## CRTC2 – CREB-regulated transcription coactivator 2 in Homo sapiens

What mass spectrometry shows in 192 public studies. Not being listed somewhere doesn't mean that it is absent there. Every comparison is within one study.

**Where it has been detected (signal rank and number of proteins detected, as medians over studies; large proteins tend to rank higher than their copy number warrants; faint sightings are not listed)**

- spleen — #1500 of 3200 (1 study)
- 22Rv1 cells — #2100 of 6100 (2 studies, 1600 to 2500)
- NCI-H929 cells — #2700 of 8500 (1 study)
- RCC4 cells — #2400 of 6300 (1 study)
- colon organoids — #2700 of 6800 (1 study)
- QBI-293 cells — #2800 of 7000 (1 study)
- JJN-3 cells — #3400 of 8400 (1 study)
- LM2 cells — #3300 of 7400 (1 study)
- breast tumor — #2600 of 4600 (1 study)
- LP-1 cells — #3500 of 8100 (1 study)
- pancreatic cancer cell lines — #2400 of 3500 (1 study)
- D283 Med cells — #4000 of 9600 (1 study)
- OPM-2 cells — #3700 of 8100 (1 study)
- HPAC cells — #3300 of 6100 (1 study)
- PSN1 cells — #3900 of 8900 (1 study)
- 1321N1 cells — #4400 of 11000 (1 study)
- monocyte-derived macrophages — #3200 of 5800 (1 study)
- MD55A3 cells — #3700 of 7700 (1 study)
- tonsil — #3000 of 5000 (1 study)
- MM.1S cells — #3700 of 6900 (4 studies, 3400 to 4600)
- MDA-MB-468 cells — #4600 of 11000 (1 study)
- T47D cells — #3100 of 4800 (1 study)
- HaCaT cells (Homo sapiens with Human alphaherpesvirus 1) — #3600 of 6600 (1 study)
- CD34+ hematopoietic stem/progenitor cells — #3700 of 7000 (1 study)
- AMO-1 cells — #3200 of 5300 (1 study)
- RC-K8 cells — #4000 of 7800 (1 study)
- neutrophils — #3200 of 5000 (1 study)
- THP-1 macrophages — #3400 of 5600 (4 studies, 1700 to 3600)
- lymphoma cell lines — #4400 of 9100 (1 study)
- jejunal enteroids — #3800 of 6700 (1 study)
- SEM cells — #4200 of 8100 (1 study)
- peripheral blood mononuclear cells — #3500 of 5900 (2 studies, 3500 to 3600)
- MCF7 and T47D cells — #4000 of 7400 (1 study)
- HEK293T cells — #4000 of 7300 (15 studies, middle half 3200 to 4500)
- naive T cells — #3400 of 5400 (1 study)
- THP-1 macrophages (Homo sapiens with Vaccinia virus) — #4000 of 7200 (1 study)
- HCCLM3 cells — #3600 of 5800 (1 study)
- SaOS-2 cells — #3400 of 5400 (2 studies, 2300 to 4600)
- PANC-1 cells — #4300 of 8200 (2 studies, 3600 to 5000)
- SK-N-BE(2) cells — #4100 of 7600 (1 study)
- mesenchymal stem cells — #4100 of 7500 (1 study)
- memory T cells — #3500 of 5500 (1 study)
- U2OS cells — #4200 of 7600 (5 studies, 3500 to 5400)
- colon goblet cells — #3900 of 6800 (1 study)
- THP-1 cells — #3800 of 6000 (3 studies, 3300 to 4100)
- HMC3 cells — #4400 of 8200 (1 study)
- MCF-7 cells — #4200 of 7400 (9 studies, middle half 4100 to 4800)
- HaCaT cells — #4400 of 8100 (2 studies, 3800 to 5000)
- A2780 cells — #4200 of 7300 (1 study)
- BT-474 cells — #4200 of 7300 (2 studies, 3100 to 5300)
- lentoid bodies — #4600 of 8700 (1 study)
- HEK293 cells — #4400 of 7700 (14 studies, middle half 4200 to 5000)
- glioblastoma cells — #4700 of 8700 (2 studies, 4400 to 5000)
- BT-549 cells — #4000 of 6100 (2 studies, 3000 to 5000)
- colon cancer cells — #4000 of 6100 (1 study)
- Huh7 cells — #4800 of 9000 (4 studies, 4400 to 5000)
- BLM cells — #4500 of 7700 (1 study)
- intestinal epithelial cell monolayers — #3800 of 5500 (1 study)
- AML cells — #4200 of 6600 (1 study)
- A375 cells — #4600 of 8000 (5 studies, 3400 to 5400)
- head and neck squamous cell carcinoma tumor — #5000 of 9200 (1 study)
- MRC-5 cells (Homo sapiens with Simian adenovirus Y25 with Severe acute respiratory syndrome coronavirus 2) — #4000 of 5900 (1 study)
- fibroblasts (Homo sapiens with Murine respirovirus) — #4500 of 7300 (1 study)
- PC-3 cells — #4600 of 7700 (2 studies, 3600 to 5600)
- MRC-5 cells — #4000 of 5900 (1 study)
- cancer cell lines — #4500 of 7300 (1 study)
- K029A cells — #4300 of 6600 (1 study)
- Flp-In T-REx 293 cells — #4800 of 8300 (1 study)
- Jurkat cells — #4700 of 7700 (5 studies, 4300 to 6100)
- 1BR3-hTERT cells — #4600 of 7400 (1 study)
- RPMI-8226 cells — #4200 of 6200 (2 studies, 3300 to 5100)
- HUVEC-CS cells — #4100 of 5900 (1 study)
- fibroblasts — #4600 of 7300 (1 study)
- pancreatic islets — #4500 of 6900 (1 study)
- microglia — #4600 of 7200 (1 study)
- prostate cancer cells — #5300 of 9600 (1 study)
- LS180 cells — #5600 of 11000 (1 study)
- HT-29 cells — #5300 of 9400 (2 studies, 5100 to 5400)
- Ramos cells — #4500 of 6800 (1 study)
- SK-MEL-2 cells — #4400 of 6600 (1 study)
- mammary xenograft tumor (Homo sapiens with Mus musculus) — #5000 of 8300 (1 study)
- T-ALL cells — #4700 of 7500 (1 study)
- HCT116 cells — #5100 of 8700 (5 studies, 4300 to 5800)
- SH-SY5Y cells — #5400 of 9000 (6 studies, 4800 to 6100)
- kidney tubular epithelial cells — #5400 of 9200 (1 study)
- K562 cells — #4700 of 7000 (6 studies, 2000 to 5800)
- ovarian tumor — #5400 of 8900 (1 study)
- HMy2.C1R cells — #5000 of 7700 (1 study)
- mesangial cells — #4700 of 6800 (1 study)
- organotypic epidermis — #4700 of 6700 (1 study)
- HEK293 Flp-In cells — #5300 of 8400 (1 study)
- SW480 cells — #5300 of 8500 (1 study)
- giant cell tumor of bone cells — #4800 of 7000 (1 study)
- endothelial colony forming cells — #5200 of 8300 (1 study)
- Mast97 cells — #5500 of 8700 (1 study)
- MDA-MB-231 cells — #5700 of 9300 (3 studies, 4300 to 6400)
- NCI-H1975 cells — #5200 of 7900 (1 study)
- SK-MEL-147 cells — #5300 of 8000 (1 study)
- SNU-C5 cells — #5300 of 8000 (1 study)
- MAST109 cells — #5500 of 8700 (1 study)
- cholangiocytes — #5200 of 7500 (1 study)
- KCNR cells — #5600 of 8700 (1 study)
- iPSC-derived macrophages — #5800 of 9100 (1 study)
- SNU-C5 cells (Homo sapiens with Escherichia coli) — #5800 of 9100 (1 study)
- OCI-Ly1 cells — #5500 of 7900 (1 study)
- TT cells — #5500 of 8100 (1 study)
- leukemic stem/progenitor cells — #5400 of 7800 (1 study)
- NALM-6 cells — #5600 of 8100 (1 study)
- A431 cells — #5500 of 7900 (1 study)
- SK-MEL-28 cells — #6500 of 11000 (1 study)
- NCI-H660 cells — #6200 of 9500 (1 study)
- kidney endothelial cells — #5900 of 8500 (1 study)
- LNCaP cells — #6100 of 8800 (1 study)

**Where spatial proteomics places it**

- nucleus — NCI-H1568 cells, NCI-H1975 cells, NCI-H2009 cells
- cytosol — SGBS adipocytes, SGBS preadipocytes

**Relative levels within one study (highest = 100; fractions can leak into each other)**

- haematopoietic and lymphoid cancer cell lines 100, large intestine cancer cell lines 51, prostate cancer cell lines 48, stomach cancer cell lines 47, down to thyroid cancer cells 23
- NALL-1 cells 100, COG-LL-394h cells 94, COG-LL-356h cells 77, COG-LL-355h cells 68, down to Kasumi-10 cells 19
- HLF cells 100, HuH-1 cells 88, Huh7 cells 85, SNU-182 cells 68, down to HuH-6 cells 13
- HPAC cells 100, Panc 10.05 cells 43, SW1990 cells 28, MIA PaCa-2 cells 21, down to PANC-1 cells 15

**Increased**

- vemurafenib (24 h) vs untreated, in human A375 melanoma cells: 1.5-fold (n=3)
- influenza A virus infection (18 h) vs mock, in human A549 cells: 1.7-fold (n=3)
- POMGNT1 knockout vs wild type, in human HEK293T cells: 1.7-fold (n=5)
- day 4 vs day 0 of neuronal differentiation, in H9 human embryonic stem cells differentiating into induced neurons by NGN2 induction: 1.5-fold (n=2)
- day 6 vs day 0 of neuronal differentiation, in H9 human embryonic stem cells differentiating into induced neurons by NGN2 induction: 1.5-fold (n=2)
- day 8 vs day 0 of neuronal differentiation, in H9 human embryonic stem cells differentiating into induced neurons by NGN2 induction: 1.6-fold (n=2)
- day 10 vs day 0 of neuronal differentiation, in H9 human embryonic stem cells differentiating into induced neurons by NGN2 induction: 1.4-fold (n=2)
- day 12 vs day 0 of neuronal differentiation, in H9 human embryonic stem cells differentiating into induced neurons by NGN2 induction: 1.3-fold (n=2)
- CTL019 CAR-T cells (3 days) vs no CAR-T cells, non-targeting control, in human JeKo-1 mantle cell lymphoma cells with CRISPR activation: 1.7-fold (n=3)
- chronic BRAF-inhibitor resistant vs parental, both DMSO-treated, in human K029A melanoma cells: 1.6-fold (n=3)
- differentiated vs undifferentiated, wild type, in human SH-SY5Y neuroblastoma cells: 1.5-fold (n=3)
- MZ1-resistant vs parental, in human SUM159 breast cancer cells: quantified only in MZ1-resistant (n=4)
- 40 nM bis-HTE-dd-cGAMP for 18 h vs untreated, in human THP-1 monocytic cells: 1.5-fold (n=4)
- temozolomide for 6 days vs untreated, in human U251 glioblastoma cells under continuous temozolomide treatment: 1.6-fold (n=5)

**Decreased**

- PeS-9 (4 µM, 48 h) vs DMSO vehicle, in human 22Rv1 prostate cancer cells: 2.3-fold (n=3)
- EBV infection (2 days) vs uninfected, in primary B cells isolated from human peripheral blood and cultured: 1.5-fold (n=3)
- EBV infection (4 days) vs uninfected, in primary B cells isolated from human peripheral blood and cultured: 1.8-fold (n=3)
- EBV infection (7 days) vs uninfected, in primary B cells isolated from human peripheral blood and cultured: 1.8-fold (n=3)
- EBV infection (14 days) vs uninfected, in primary B cells isolated from human peripheral blood and cultured: 1.8-fold (n=3)
- EBV infection (28 days) vs uninfected, in primary B cells isolated from human peripheral blood and cultured: 1.9-fold (n=3)
- Sendai virus infection vs uninfected, in subcellular fractions of human fibroblast cells: 1.5-fold (n=3)
- AIFM1 knockout vs wild type, in AIFM1 complex size-exclusion fractions (100-200 kDa) of lysates from human HEK293T cells: quantified only in Wild type (n=4)
- miR-34a vs negative control siRNA, in human HEK293T cells: 2.2-fold (n=5)
- abasic-modified miR-34a vs negative control siRNA, in human HEK293T cells: 1.9-fold (n=5)
- MG132 vs DMSO in complete medium, in human HEK293T cells: 1.7-fold (n=4)
- MG132 vs DMSO in cysteine-free medium, in human HEK293T cells: 1.7-fold (n=4)
- diclofenac vs DMSO vehicle, in human HepG2 hepatoma cells: 1.8-fold (n=3)
- venetoclax-azacitidine resistant subline vs parental, in human HL-60 acute myeloid leukemia cells: quantified only in parental (n=4)
- day 7 of neuronal induction vs undifferentiated iPSCs, in human iPSC-derived cells carrying doxycycline-inducible NGN2, cultured feeder-free: quantified only in iPSC (n=3)
- iPSC 201B7 vs parental dermal fibroblasts, in human induced pluripotent stem cells 201B7 vs human dermal fibroblasts HDF1388 in culture: 3.2-fold (n=3)
- apical-out suspension culture vs Matrigel culture, both in differentiation medium for 6 days, in human jejunal enteroids derived from adult stem cells: 2.1-fold (n=4)
- LNCaP prostate cancer cells vs benign RWPE-1 cells, both in MEM, in human LNCaP prostate cancer cells vs human RWPE-1 benign prostate epithelial cells: 1.6-fold (n=3)
- long-term estrogen-deprived (LTED) vs parental, both serum-starved and unstimulated, in human MCF7 breast cancer cells: 2.7-fold (n=3)
- long-term estrogen deprivation vs parental regular medium, in human MCF7 breast cancer cells: 1.6-fold (n=3)
- radioresistant vs parental (radiosensitive), in human MDA-MB-231 triple-negative breast cancer cells: quantified only in parental (n=3)
- diclofenac (6 h) vs untreated, in primary human hepatocytes in culture: 1.9-fold (n=3)
- 10 µM TBBPA vs DMSO (8 days), in in vitro differentiated human SGBS adipocytes: 1.5-fold (n=4)
- retinoic acid in 3% FBS for 6 days vs undifferentiated, in human SH-SY5Y neuroblastoma cells: 2.7-fold (n=3)
- etoposide-resistant WERI-ETOR vs parental WERI-RB1, in human WERI-RB1 retinoblastoma cells: 2.1-fold (n=5)

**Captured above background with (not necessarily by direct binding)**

- GlcNAz labeling vs no GlcNAz, in GlcNAz click-chemistry pull-downs from human HEK293T cells: 5.1-fold (n=3)
- BioID-Myc-EYA4 pull-down vs BioID-Myc alone, in streptavidin pull-downs of biotinylated proteins from human HEK293T cells expressing BioID-Myc constructs: 4-fold (n=4)
- UltraID-MALT1 wild type vs UltraID-P2A-MALT1 control, in streptavidin pull-downs of biotin-labelled proteins from MALT1-knockout Jurkat cells reconstituted with UltraID constructs: quantified only in UltraID-MALT1 wt (n=3)
- CXXC1 pull-down vs IgG control, in anti-IgG, anti-CXXC1 and anti-SETD1 immunoprecipitations from human multiple myeloma cells: quantified only in CXXC1 IP (n=4)
- YFP-PML pull-down vs wild-type control pull-down, both untreated, in anti-GFP nanobody pull-downs from nuclear extracts of human U2OS cells: 2.2-fold (n=4)
- YFP-PML pull-down vs wild-type control pull-down, both treated with 1 uM arsenic for 2 h, in anti-GFP nanobody pull-downs from nuclear extracts of human U2OS cells: 2.5-fold (n=4)
- myc-BirA*-TLE1 proximity labelling vs myc-BirA* alone, in streptavidin pull-downs from human U2OS cells expressing myc-BirA* constructs: quantified only in TLE1 bait (n=2)
- myc-BirA*-TLE3 proximity labelling vs myc-BirA* alone, in streptavidin pull-downs from human U2OS cells expressing myc-BirA* constructs: quantified only in TLE3 bait (n=2)
- TurboID-Δ133p53β pull-down vs TurboID alone, in streptavidin pull-downs from human U2OS Flp-In T-REx cells expressing TurboID fusions, induced with tetracycline for 24 h: quantified only in Δ133p53β (n=3)

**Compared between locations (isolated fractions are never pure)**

- nucleus vs cytosol, resting cells, in Homo sapiens CD4+ T cells: 3.5-fold lower (n=3)
- membrane/organelle fraction vs cytosol, resting cells, in Homo sapiens CD4+ T cells: 2.1-fold lower (n=3)

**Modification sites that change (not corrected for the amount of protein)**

- K25 acetylation (Q53ET0): MS-275 (3 µM, 24 h) vs untreated, in human HAP1 cells: 1.6-fold lower (n=3)
- K25 acetylation (Q53ET0): KANSL2 knockout vs wild type, in human JJN3 multiple myeloma cells: 1.6-fold higher (n=4)
- S136 phosphorylation (Q53ET0): 10% serum (10 min) vs untreated, in human BT-474 cells: 1.9-fold higher (n=4)
- S136 phosphorylation (Q53ET0): 10% serum (10 min) vs untreated, in human cardiac myocytes (HCM) in culture: 4.4-fold higher (n=4)
- S136 phosphorylation (Q53ET0): 10% serum (10 min) vs untreated, in human DLD-1 cells: 5.9-fold higher (n=4)
- S136 phosphorylation (Q53ET0): 10% serum (10 min) vs untreated, in human HaCaT cells: 2.6-fold higher (n=4)
- S136 phosphorylation (Q53ET0): EGF 5 nM (10 min) vs unstimulated in TAMR cells, in human MCF7 breast cancer cells: 5-fold higher (n=3)
- S136 phosphorylation (Q53ET0): 10% serum (10 min) vs untreated, in human ML-1 cells: 6.1-fold higher (n=4)
- S164 phosphorylation (Q53ET0): 30 min anti-IgM stimulation vs unstimulated, both with DMSO solvent, in human BL-2 Burkitt lymphoma cells: 1.7-fold higher (n=2)
- S433 phosphorylation (Q53ET0): 30 min anti-IgM stimulation vs unstimulated, both with DMSO solvent, in human BL-2 Burkitt lymphoma cells: 1.6-fold higher (n=2)
- S433 phosphorylation (Q53ET0): 10% serum (10 min) vs untreated, in human BT-474 cells: 1.7-fold higher (n=4)
- S433 phosphorylation (Q53ET0): 10% serum (10 min) vs untreated, in human DLD-1 cells: 2.1-fold higher (n=4)
- S433 phosphorylation (Q53ET0): MRTX1257 (24 h) vs DMSO, in human NCI-H358 lung cancer cells: 1.8-fold lower (n=4)
- S433 phosphorylation (Q53ET0): long-term estrogen-deprived (LTED) vs parental, both serum-starved and unstimulated, in human MCF7 breast cancer cells: 4.6-fold lower (n=3)
- S433 phosphorylation (Q53ET0): MRTX1257 (24 h) vs DMSO, in human MIA PaCa-2 pancreatic cancer cells: 1.5-fold lower (n=4)
- S456 phosphorylation (Q53ET0): overnight delay vs direct processing, both snap-frozen, in mononuclear cells from acute myeloid leukemia patient blood, snap-frozen: quantified only in overnight, snap-frozen (n=2)
- S456 phosphorylation (Q53ET0): trametinib (1 µM, 2 h) vs DMSO, in human WM239a melanoma cells stably expressing BRAF V600E: 2.3-fold lower (n=4)
- S460 phosphorylation (Q53ET0): 30 min anti-IgM stimulation vs unstimulated, both with DMSO solvent, in human BL-2 Burkitt lymphoma cells: 2.2-fold higher (n=2)
- S460 phosphorylation (Q53ET0): 10% serum (10 min) vs untreated, in human BT-474 cells: 1.5-fold higher (n=4)
- S460 phosphorylation (Q53ET0): 10% serum (10 min) vs untreated, in human cardiac myocytes (HCM) in culture: 47-fold lower (n=4)
- S460 phosphorylation (Q53ET0): 10% serum (10 min) vs untreated, in human ML-1 cells: 94-fold lower (n=4)
- S464 phosphorylation (Q53ET0): 10% serum (10 min) vs untreated, in human MIA PaCa-2 cells: 52-fold higher (n=4)
- S613 phosphorylation (Q53ET0): CRP-XL (10 µg/ml, 5 min) vs resting, in washed blood platelets from healthy adult volunteers: 1.3-fold higher (n=5)
- S613 phosphorylation (Q53ET0): 10% serum (10 min) vs untreated, in human cardiac myocytes (HCM) in culture: 1.6-fold higher (n=4)
- S613 phosphorylation (Q53ET0): 10% serum (10 min) vs untreated, in human HaCaT cells: 1.5-fold higher (n=4)
- S613 phosphorylation (Q53ET0): activation for 6 h vs unstimulated, in human Jurkat T cells: 2.2-fold lower (n=3)
- S613 phosphorylation (Q53ET0): activation for 18 h vs unstimulated, in human Jurkat T cells: 3.3-fold lower (n=3)
- S613 phosphorylation (Q53ET0): overnight delay vs direct processing, both snap-frozen, in mononuclear cells from acute myeloid leukemia patient blood, snap-frozen: 8.3-fold higher (n=2)
- S613 phosphorylation (Q53ET0): long-term estrogen-deprived (LTED) vs parental, both serum-starved and unstimulated, in human MCF7 breast cancer cells: 3.6-fold lower (n=3)
- S613 phosphorylation (Q53ET0): cisplatin for 24 h vs untreated, V5-CT45 cells, in human OVCAR5 ovarian cancer cells: 1.9-fold lower (n=4)
- S613 phosphorylation (Q53ET0): DYRK1B-SFB overexpression (doxycycline, 36 h) vs DYRK1B control line, in human RPE1 epithelial cells: 2.1-fold higher (n=2)
- S624 phosphorylation (Q53ET0): 10% serum (10 min) vs untreated, in human BT-474 cells: 1.7-fold higher (n=4)
- S624 phosphorylation (Q53ET0): 10% serum (10 min) vs untreated, in human DLD-1 cells: 1.9-fold higher (n=4)
- S624 phosphorylation (Q53ET0): Salmonella infection (30 min) vs uninfected, in human HCT116 cells: 1.8-fold higher (n=3)
- S624 phosphorylation (Q53ET0): Salmonella infection for 2 h vs 30 min, in human HCT116 cells: 1.5-fold lower (n=3)
- S70 phosphorylation (Q53ET0): GLP-1 (100 nM) vs buffer with 10 mM glucose, in human pancreatic islets from an organ donor: 3.8-fold lower (n=4)
- S70 phosphorylation (Q53ET0): lipid-tethered Siglec-9 glycopolypeptide vs vehicle, both with LPS for 5 min, in CMAS knockout THP-1 macrophages stimulated with LPS: 1.4-fold lower (n=3)
- S70 phosphorylation (Q53ET0): 10 µM L41 (72 h) vs untreated, in human U251 glioblastoma cells: 1.7-fold higher (n=4)
- S86 phosphorylation (Q53ET0): 10% serum (10 min) vs untreated, in human BT-474 cells: 17-fold higher (n=4)
- S86 and/or S90 phosphorylation (Q53ET0): cisplatin for 24 h vs untreated, V5-CT45 cells, in human OVCAR5 ovarian cancer cells: quantified only in CT45 cisplatin 24h (n=4)
- T458 phosphorylation (Q53ET0): 30 min anti-IgM stimulation vs unstimulated, both with DMSO solvent, in human BL-2 Burkitt lymphoma cells: 2.2-fold higher (n=2)
- T458 phosphorylation (Q53ET0): CRP-XL (10 µg/ml, 5 min) vs resting, in washed blood platelets from healthy adult volunteers: 2-fold higher (n=5)
- T458 phosphorylation (Q53ET0): MRTX1257 (24 h) vs DMSO, in human NCI-H358 lung cancer cells: 1.3-fold lower (n=4)
- T458 phosphorylation (Q53ET0): 10% serum (10 min) vs untreated, in human ML-1 cells: 47-fold higher (n=4)
- T458 phosphorylation (Q53ET0): trametinib (1 µM, 2 h) vs DMSO, in human WM239a melanoma cells stably expressing BRAF V600E: 5.4-fold lower (n=4)
- T462 phosphorylation (Q53ET0): CRP-XL (10 µg/ml, 5 min) vs resting, in washed blood platelets from healthy adult volunteers: 1.8-fold higher (n=5)
- T501 phosphorylation (Q53ET0): 10 µM ALGERNON (72 h) vs untreated, in human U251 glioblastoma cells: 2-fold higher (n=4)
- Y488 phosphorylation (Q53ET0): 10% serum (10 min) vs untreated, in human BT-474 cells: 19-fold higher (n=4)